Title: Proteins of human blood plasma from adults receiving hepatitis B vaccine

Healthy adults were immunized with a hepatitis B vaccine, and heparinized blood was drawn before vaccination and at several time points afterwards. Plasma was separated by centrifugation and its proteins were analysed by dimethyl-labelling mass spectrometry. All time points are combined here.

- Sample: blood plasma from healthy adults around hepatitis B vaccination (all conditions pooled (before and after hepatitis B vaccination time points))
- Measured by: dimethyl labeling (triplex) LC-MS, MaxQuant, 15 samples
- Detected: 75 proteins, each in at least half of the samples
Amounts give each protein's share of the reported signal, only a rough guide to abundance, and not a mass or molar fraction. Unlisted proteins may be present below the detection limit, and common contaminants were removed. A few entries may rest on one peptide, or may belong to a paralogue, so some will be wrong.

ALB [P02768]: 58%; APOA1 [P02647]: 5.2%; SERPINA1 [P01009]: 5.1%; C3 [P01024]: 4.6%; A2M [P01023]: 4%; TF [P02787]: 3.1%; HP [P00738]: 1.7%; APOB [P04114]: 1.5%; CP [P00450]: 1.5%; FGB [P02675]: 1.3%; HPX [P02790]: 1.1%; FGG [P02679]: 0.96%; FGA [P02671]: 0.9%; ORM1 [P02763]: 0.76%; C4A/C4B [P0C0L4]: 0.74%.
ITIH2 [P19823]: 0.53%; APOA4 [P06727]: 0.49%; TTR [P02766]: 0.49%; SERPINA3 [P01011]: 0.48%; ORM2 [P19652]: 0.46%; KNG1 [P01042]: 0.39%; ITIH1 [P19827]: 0.39%; CFH/CFHR3/CFHR1 [P08603]: 0.34%; ITIH4 [Q14624]: 0.34%; CLU [P10909]: 0.34%; GC [P02774]: 0.31%; APOC3 [P02656]: 0.31%; AHSG [P02765]: 0.3%; A1BG [P04217]: 0.27%; GSN [P06396]: 0.25%.
SERPINC1 [P01008]: 0.22%; AZGP1 [P25311]: 0.19%; APOA2 [P02652]: 0.18%; C4BPA [P04003]: 0.16%; F2 [P00734]: 0.14%; VTN [P04004]: 0.13%; CFB [P00751]: 0.12%; AGT [P01019]: 0.12%; SERPINF1 [P36955]: 0.11%, found in 14 of 15; PON1 [P27169]: 0.11%; APOE [P02649]: 0.11%; HRG [P04196]: 0.11%; APOD [P05090]: 0.097%, found in 14 of 15; AFM [P43652]: 0.088%, found in 14 of 15; C5 [P01031]: 0.086%.
SERPING1 [P05155]: 0.073%; C1QB [P02746]: 0.064%; FN1 [P02751]: 0.06%; C1QC [P02747]: 0.052%; WASHC2C [Q9Y4E1]: 0.049%, found in 10 of 15; LRG1 [P02750]: 0.042%; SERPIND1 [P05546]: 0.042%, found in 12 of 15; TMEM201 [Q5SNT2]: 0.041%, found in 10 of 15; SERPINF2 [P08697]: 0.037%; CCM2L [Q9NUG4]: 0.037%, found in 10 of 15; C9 [P02748]: 0.036%, found in 14 of 15; XP_006723289.2: 0.026%, found in 10 of 15; AMBP [P02760]: 0.026%, found in 14 of 15; ITIH3 [Q06033]: 0.025%, found in 12 of 15; APOM [O95445]: 0.018%, found in 13 of 15.
C6 [P13671]: 0.017%, found in 10 of 15; PROS1 [P07225]: 0.016%, found in 14 of 15; PDIA3 [P30101]: 0.016%, found in 10 of 15; LUM [P51884]: 0.014%, found in 13 of 15; FCN3 [O75636]: 0.012%, found in 12 of 15; HSP90B1 [P14625]: 0.011%, found in 9 of 15; C8G [P07360]: 0.01%, found in 10 of 15; ACTG1 [P63261]: 0.0095%, found in 8 of 15; ATRN [O75882]: 0.0095%, found in 9 of 15; C1S [P09871]: 0.0091%, found in 10 of 15; C1R [P00736]: 0.0078%, found in 9 of 15; HBB/HBE1 [P68871]: 0.0067%, found in 8 of 15; XP_016885601.1: 0.0037%, found in 8 of 15; CFL1/CFL2 [P23528]: 0.003%, found in 8 of 15; DARS1 [P14868]: 0.0011%, found in 8 of 15.

Albumin dominates, followed by the classic high-abundance plasma proteins: apolipoprotein A-I, alpha-1-antitrypsin, complement C3, alpha-2-macroglobulin, transferrin, haptoglobin and the fibrinogen chains.